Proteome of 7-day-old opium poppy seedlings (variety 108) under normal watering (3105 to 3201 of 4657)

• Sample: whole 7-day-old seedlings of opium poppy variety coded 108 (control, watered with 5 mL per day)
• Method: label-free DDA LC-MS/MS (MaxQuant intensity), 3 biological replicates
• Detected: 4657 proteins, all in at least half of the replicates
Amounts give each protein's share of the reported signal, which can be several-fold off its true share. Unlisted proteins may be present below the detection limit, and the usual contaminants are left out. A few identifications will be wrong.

{"gene_name": "C5167_023721", "accession": "A0A4Y7JPK5", "protein": "CYTH domain-containing protein", "abundance (ppm)": 10, "seen_in": "3/3"}
{"gene_name": "C5167_031367", "accession": "A0A4Y7K421", "protein": "J domain-containing protein", "abundance (ppm)": 10, "seen_in": "3/3"}
{"gene_name": "C5167_002317", "accession": "A0A4Y7L0E1", "protein": "Omp85 domain-containing protein", "abundance (ppm)": 10, "seen_in": "3/3"}
{"gene_name": "C5167_011687", "accession": "A0A4Y7K7T8", "protein": "3-isopropylmalate dehydrogenase", "abundance (ppm)": 10, "seen_in": "3/3"}
{"gene_name": "C5167_012438", "accession": "A0A4Y7J0J9", "protein": "SUN domain-containing protein", "abundance (ppm)": 10, "seen_in": "3/3"}
{"gene_name": "C5167_019352", "accession": "A0A4Y7IQI2", "protein": "Clathrin light chain", "abundance (ppm)": 10, "seen_in": "3/3"}
{"gene_name": "C5167_006800", "accession": "A0A4Y7JHS4", "protein": "Hydrolase_4 domain-containing protein", "abundance (ppm)": 10, "seen_in": "3/3"}
{"gene_name": "C5167_003139", "accession": "A0A4Y7L3F2", "protein": "chlorophyll(ide) b reductase", "abundance (ppm)": 10, "seen_in": "3/3"}
{"gene_name": "C5167_015739", "accession": "A0A4Y7JB01", "protein": "L-arabinokinase", "abundance (ppm)": 10, "seen_in": "3/3"}
{"gene_name": "C5167_009311", "accession": "A0A4Y7JY44", "protein": "Cytochrome P450", "abundance (ppm)": 10, "seen_in": "3/3"}
{"gene_name": "C5167_045549", "accession": "A0A4Y7LBA3", "protein": "DOG1 domain-containing protein", "abundance (ppm)": 10, "seen_in": "3/3"}
{"gene_name": "C5167_022471", "accession": "A0A4Y7JL17", "protein": "Glucose-6-phosphate 1-dehydrogenase", "abundance (ppm)": 10, "seen_in": "3/3"}
{"gene_name": "C5167_037676", "accession": "A0A4Y7I715", "protein": "Leucine-rich repeat-containing N-terminal plant-type domain-containing protein", "abundance (ppm)": 10, "seen_in": "3/3"}
{"gene_name": "C5167_014987", "accession": "A0A4Y7J5M4", "protein": "4HBT domain-containing protein", "abundance (ppm)": 10, "seen_in": "3/3"}
{"gene_name": "C5167_011192", "accession": "A0A4Y7K585", "protein": "Subtilisin-like protease", "abundance (ppm)": 10, "seen_in": "3/3"}
{"gene_name": "C5167_008787", "accession": "A0A4Y7JWM8", "protein": "Cysteine proteinase inhibitor", "abundance (ppm)": 10, "seen_in": "3/3"}
{"gene_name": "C5167_001739", "accession": "A0A4Y7L023", "protein": "Purple acid phosphatase", "abundance (ppm)": 10, "seen_in": "3/3"}
{"gene_name": "C5167_016985", "accession": "A0A4Y7IM71", "protein": "AA_TRNA_LIGASE_II_ALA domain-containing protein", "abundance (ppm)": 10, "seen_in": "3/3"}
{"gene_name": "C5167_021879", "accession": "A0A4Y7JJD4", "protein": "O-phosphoserine phosphohydrolase", "abundance (ppm)": 10, "seen_in": "3/3"}
{"gene_name": "C5167_040410", "accession": "A0A4Y7IJ50", "protein": "Pyruvate carboxyltransferase domain-containing protein", "abundance (ppm)": 10, "seen_in": "3/3"}
{"gene_name": "C5167_051149", "accession": "A0A4Y7KS38", "protein": "DNA-directed RNA polymerase", "abundance (ppm)": 10, "seen_in": "3/3"}
{"gene_name": "C5167_033898", "accession": "A0A4Y7KBI8", "protein": "CREG-like beta-barrel domain-containing protein", "abundance (ppm)": 10, "seen_in": "3/3"}
{"gene_name": "C5167_040143", "accession": "A0A4Y7IHK6", "protein": "ALA-interacting subunit", "abundance (ppm)": 10, "seen_in": "3/3"}
{"gene_name": "C5167_011436", "accession": "A0A4Y7K6Y0", "protein": "RNA polymerase subunit H/Rpb5 C-terminal domain-containing protein", "abundance (ppm)": 10, "seen_in": "3/3"}
{"gene_name": "C5167_038804", "accession": "A0A4Y7IAJ5", "protein": "UDP-glucose 4,6-dehydratase", "abundance (ppm)": 10, "seen_in": "3/3"}
{"gene_name": "C5167_046013", "accession": "A0A4Y7LGE1", "protein": "Uncharacterized protein", "abundance (ppm)": 10, "seen_in": "3/3"}
{"gene_name": "C5167_031715", "accession": "A0A4Y7K830", "protein": "Uncharacterized protein", "abundance (ppm)": 10, "seen_in": "3/3"}
{"gene_name": "C5167_048735", "accession": "A0A4Y7KK72", "protein": "Gal_mutarotas_2 domain-containing protein", "abundance (ppm)": 10, "seen_in": "3/3"}
{"gene_name": "C5167_025971", "accession": "A0A4Y7JUI5", "protein": "WD_REPEATS_REGION domain-containing protein", "abundance (ppm)": 10, "seen_in": "3/3"}
{"gene_name": "C5167_037615", "accession": "A0A4Y7I9F3", "protein": "AB hydrolase-1 domain-containing protein", "abundance (ppm)": 10, "seen_in": "3/3"}
{"gene_name": "C5167_036474", "accession": "A0A4Y7I3R4", "protein": "Tyrosinase copper-binding domain-containing protein", "abundance (ppm)": 10, "seen_in": "3/3"}
{"gene_name": "C5167_043454", "accession": "A0A4Y7L9L1", "protein": "Prephenate/arogenate dehydrogenase domain-containing protein", "abundance (ppm)": 10, "seen_in": "3/3"}
{"gene_name": "C5167_025532", "accession": "A0A4Y7JVM8", "protein": "FACT complex subunit", "abundance (ppm)": 10, "seen_in": "3/3"}
{"gene_name": "C5167_018739", "accession": "A0A4Y7IQB2", "protein": "Uncharacterized protein", "abundance (ppm)": 10, "seen_in": "3/3"}
{"gene_name": "C5167_047749", "accession": "A0A4Y7LHI9", "protein": "Uncharacterized protein", "abundance (ppm)": 10, "seen_in": "3/3"}
{"gene_name": "C5167_023019", "accession": "A0A4Y7JJH5", "protein": "C2 domain-containing protein", "abundance (ppm)": 10, "seen_in": "3/3"}
{"gene_name": "C5167_010353", "accession": "A0A4Y7K009", "protein": "Signal sequence receptor subunit alpha", "abundance (ppm)": 10, "seen_in": "3/3"}
{"gene_name": "C5167_042233", "accession": "A0A4Y7L3X9", "protein": "Prefoldin subunit 3", "abundance (ppm)": 10, "seen_in": "3/3"}
{"gene_name": "C5167_033549", "accession": "A0A4Y7KDF1", "protein": "Cupin type-1 domain-containing protein", "abundance (ppm)": 10, "seen_in": "3/3"}
{"gene_name": "C5167_006907", "accession": "A0A4Y7JGE2", "protein": "1,4-alpha-glucan branching enzyme", "abundance (ppm)": 10, "seen_in": "3/3"}
{"gene_name": "C5167_008220", "accession": "A0A4Y7JXT1", "protein": "DUF4057 domain-containing protein", "abundance (ppm)": 10, "seen_in": "3/3"}
{"gene_name": "C5167_003492", "accession": "A0A4Y7L4I0", "protein": "Vacuolar cation/proton exchanger", "abundance (ppm)": 10, "seen_in": "3/3"}
{"gene_name": "C5167_033372", "accession": "A0A4Y7KD04", "protein": "Vac14_Fig4_bd domain-containing protein", "abundance (ppm)": 10, "seen_in": "3/3"}
{"gene_name": "C5167_000437", "accession": "A0A4Y7KVL7", "protein": "Glycosyltransferase", "abundance (ppm)": 10, "seen_in": "3/3"}
{"gene_name": "C5167_000605", "accession": "A0A4Y7KUN4", "protein": "EF-hand domain-containing protein", "abundance (ppm)": 10, "seen_in": "3/3"}
{"gene_name": "C5167_048465", "accession": "A0A4Y7KM87", "protein": "Short-chain dehydrogenase/reductase", "abundance (ppm)": 10, "seen_in": "3/3"}
{"gene_name": "C5167_015579", "accession": "A0A4Y7JAF3", "protein": "LisH domain-containing protein", "abundance (ppm)": 10, "seen_in": "3/3"}
{"gene_name": "C5167_017791", "accession": "A0A4Y7IPF1", "protein": "NAD(P)-bd_dom domain-containing protein", "abundance (ppm)": 10, "seen_in": "3/3"}
{"gene_name": "C5167_019498", "accession": "A0A4Y7ITF3", "protein": "CTLH domain-containing protein", "abundance (ppm)": 10, "seen_in": "3/3"}
{"gene_name": "C5167_047815", "accession": "A0A4Y7LHQ9", "protein": "AAA domain-containing protein", "abundance (ppm)": 9.9, "seen_in": "3/3"}
{"gene_name": "C5167_020858", "accession": "A0A4Y7IWB0", "protein": "RRM domain-containing protein", "abundance (ppm)": 9.9, "seen_in": "3/3"}
{"gene_name": "C5167_044948", "accession": "A0A4Y7LAA7", "protein": "aspartyl aminopeptidase", "abundance (ppm)": 9.9, "seen_in": "3/3"}
{"gene_name": "C5167_010236", "accession": "A0A4Y7K119", "protein": "EF-hand domain-containing protein", "abundance (ppm)": 9.9, "seen_in": "3/3"}
{"gene_name": "C5167_002985", "accession": "A0A4Y7KZQ2", "protein": "C2 domain-containing protein", "abundance (ppm)": 9.9, "seen_in": "3/3"}
{"gene_name": "C5167_017852", "accession": "A0A4Y7INY5", "protein": "PHD-type domain-containing protein", "abundance (ppm)": 9.9, "seen_in": "2/3"}
{"gene_name": "C5167_010784", "accession": "A0A4Y7K5A5", "protein": "Glycosyltransferase", "abundance (ppm)": 9.9, "seen_in": "3/3"}
{"gene_name": "C5167_017604", "accession": "A0A4Y7IN65", "protein": "Ubiquitin-fold modifier-conjugating enzyme 1", "abundance (ppm)": 9.9, "seen_in": "3/3"}
{"gene_name": "C5167_000803", "accession": "A0A4Y7KTH3", "protein": "Uncharacterized protein", "abundance (ppm)": 9.9, "seen_in": "3/3"}
{"gene_name": "C5167_039799", "accession": "A0A4Y7IHF2", "protein": "PKS_ER domain-containing protein", "abundance (ppm)": 9.9, "seen_in": "3/3"}
{"gene_name": "C5167_001059", "accession": "A0A4Y7KXW6", "protein": "Aquaporin", "abundance (ppm)": 9.9, "seen_in": "3/3"}
{"gene_name": "C5167_043144", "accession": "A0A4Y7L5T7", "protein": "Polygalacturonase-like", "abundance (ppm)": 9.8, "seen_in": "3/3"}
{"gene_name": "C5167_048660", "accession": "A0A4Y7KML1", "protein": "Lipase_GDSL domain-containing protein", "abundance (ppm)": 9.8, "seen_in": "3/3"}
{"gene_name": "C5167_012158", "accession": "A0A4Y7IXC9", "protein": "Glutaredoxin domain-containing protein", "abundance (ppm)": 9.8, "seen_in": "3/3"}
{"gene_name": "COQ6", "accession": "A0A4Y7K7B1", "protein": "Ubiquinone biosynthesis monooxygenase COQ6, mitochondrial", "abundance (ppm)": 9.8, "seen_in": "3/3"}
{"gene_name": "C5167_022773", "accession": "A0A4Y7JML6", "protein": "tRNA (guanine(26)-N(2))-dimethyltransferase", "abundance (ppm)": 9.8, "seen_in": "3/3"}
{"gene_name": "C5167_017172", "accession": "A0A4Y7IIP4", "protein": "C2H2-type domain-containing protein", "abundance (ppm)": 9.8, "seen_in": "2/3"}
{"gene_name": "C5167_041183", "accession": "A0A4Y7IKH1", "protein": "Haloacid dehalogenase-like hydrolase domain-containing protein 3", "abundance (ppm)": 9.8, "seen_in": "3/3"}
{"gene_name": "C5167_023407", "accession": "A0A4Y7JPC0", "protein": "ATP citrate synthase", "abundance (ppm)": 9.8, "seen_in": "3/3"}
{"gene_name": "C5167_012042", "accession": "A0A4Y7IX08", "protein": "TPR_REGION domain-containing protein", "abundance (ppm)": 9.8, "seen_in": "3/3"}
{"gene_name": "C5167_019987", "accession": "A0A4Y7IV27", "protein": "CXXC motif containing zinc binding protein", "abundance (ppm)": 9.8, "seen_in": "3/3"}
{"gene_name": "C5167_047819", "accession": "A0A4Y7LIJ1", "protein": "Fe2OG dioxygenase domain-containing protein", "abundance (ppm)": 9.8, "seen_in": "3/3"}
{"gene_name": "C5167_049027", "accession": "A0A4Y7KL21", "protein": "Alkaline/neutral invertase", "abundance (ppm)": 9.8, "seen_in": "3/3"}
{"gene_name": "C5167_012177", "accession": "A0A4Y7IZV9", "protein": "Lipase_GDSL domain-containing protein", "abundance (ppm)": 9.7, "seen_in": "3/3"}
{"gene_name": "C5167_023841", "accession": "A0A4Y7JLX7", "protein": "AMP-binding domain-containing protein", "abundance (ppm)": 9.7, "seen_in": "3/3"}
{"gene_name": "C5167_019408", "accession": "A0A4Y7ITD1", "protein": "Endoglucanase", "abundance (ppm)": 9.7, "seen_in": "3/3"}
{"gene_name": "C5167_001495", "accession": "A0A4Y7KY69", "protein": "S-acyltransferase", "abundance (ppm)": 9.7, "seen_in": "3/3"}
{"gene_name": "C5167_019224", "accession": "A0A4Y7ISL5", "protein": "Arf-GAP domain-containing protein", "abundance (ppm)": 9.7, "seen_in": "3/3"}
{"gene_name": "C5167_015462", "accession": "A0A4Y7JA05", "protein": "PDZ domain-containing protein", "abundance (ppm)": 9.7, "seen_in": "3/3"}
{"gene_name": "C5167_036685", "accession": "A0A4Y7I4C2", "protein": "BED-type domain-containing protein", "abundance (ppm)": 9.7, "seen_in": "3/3"}
{"gene_name": "C5167_049202", "accession": "A0A4Y7KNP3", "protein": "RRM domain-containing protein", "abundance (ppm)": 9.7, "seen_in": "3/3"}
{"gene_name": "C5167_034191", "accession": "A0A4Y7KF72", "protein": "Uncharacterized protein", "abundance (ppm)": 9.6, "seen_in": "3/3"}
{"gene_name": "C5167_012341", "accession": "A0A4Y7J1G6", "protein": "Cupin_3 domain-containing protein", "abundance (ppm)": 9.6, "seen_in": "3/3"}
{"gene_name": "C5167_001806", "accession": "A0A4Y7KWB7", "protein": "AAA+ ATPase domain-containing protein", "abundance (ppm)": 9.6, "seen_in": "3/3"}
{"gene_name": "C5167_025527", "accession": "A0A4Y7JVP5", "protein": "MIR domain-containing protein", "abundance (ppm)": 9.6, "seen_in": "3/3"}
{"gene_name": "C5167_012210", "accession": "A0A4Y7J083", "protein": "Peptide N-acetyl-beta-D-glucosaminyl asparaginase amidase A N-terminal domain-containing protein", "abundance (ppm)": 9.6, "seen_in": "3/3"}
{"gene_name": "C5167_005548", "accession": "A0A4Y7JEB5", "protein": "ENTH domain-containing protein", "abundance (ppm)": 9.6, "seen_in": "3/3"}
{"gene_name": "C5167_025198", "accession": "A0A4Y7JQS4", "protein": "PPR_long domain-containing protein", "abundance (ppm)": 9.6, "seen_in": "3/3"}
{"gene_name": "C5167_046632", "accession": "A0A4Y7LF44", "protein": "GST N-terminal domain-containing protein", "abundance (ppm)": 9.6, "seen_in": "3/3"}
{"gene_name": "C5167_046077", "accession": "A0A4Y7LG76", "protein": "AMPKBI domain-containing protein", "abundance (ppm)": 9.6, "seen_in": "3/3"}
{"gene_name": "C5167_023482", "accession": "A0A4Y7JMD6", "protein": "Nucleobase-ascorbate transporter 6", "abundance (ppm)": 9.6, "seen_in": "3/3"}
{"gene_name": "C5167_023185", "accession": "A0A4Y7JJZ3", "protein": "Aspergillus nuclease S(1)", "abundance (ppm)": 9.6, "seen_in": "3/3"}
{"gene_name": "C5167_003779", "accession": "A0A4Y7L3X8", "protein": "Large ribosomal subunit protein uL4c", "abundance (ppm)": 9.6, "seen_in": "3/3"}
{"gene_name": "C5167_034067", "accession": "A0A4Y7KC06", "protein": "Pectate lyase superfamily protein domain-containing protein", "abundance (ppm)": 9.6, "seen_in": "3/3"}
{"gene_name": "C5167_023550", "accession": "A0A4Y7JQ67", "protein": "Proteasome subunit alpha type", "abundance (ppm)": 9.6, "seen_in": "3/3"}
{"gene_name": "C5167_015414", "accession": "A0A4Y7J7V3", "protein": "Protein kinase domain-containing protein", "abundance (ppm)": 9.6, "seen_in": "3/3"}
{"gene_name": "C5167_010555", "accession": "A0A4Y7K0K7", "protein": "Dehydrin", "abundance (ppm)": 9.6, "seen_in": "3/3"}
{"gene_name": "C5167_013613", "accession": "A0A4Y7J4V1", "protein": "Thioredoxin domain-containing protein", "abundance (ppm)": 9.6, "seen_in": "3/3"}